Uncharacterized protein (A0A5F4CY61), Canis lupus

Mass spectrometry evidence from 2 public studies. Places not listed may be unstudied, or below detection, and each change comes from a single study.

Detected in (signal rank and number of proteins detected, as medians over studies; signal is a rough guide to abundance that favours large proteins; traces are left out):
SI-6 cells (Canis lupus familiaris with Influenza A virus): rank 270 of 1300 (1 study)
MDCK cells (Canis lupus familiaris with Influenza A virus): rank 320 of 1300 (1 study)

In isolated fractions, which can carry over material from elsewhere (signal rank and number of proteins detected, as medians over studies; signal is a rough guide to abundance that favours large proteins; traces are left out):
proximal colon, mucus: rank 210 of 3200 (1 study)
ileum, mucus: rank 210 of 3100 (1 study)
duodenum, mucus: rank 240 of 3300 (1 study)
distal colon, mucus: rank 280 of 3600 (1 study)
jejunum, mucus: rank 300 of 3500 (1 study)
cecum, mucus: rank 280 of 2700 (1 study)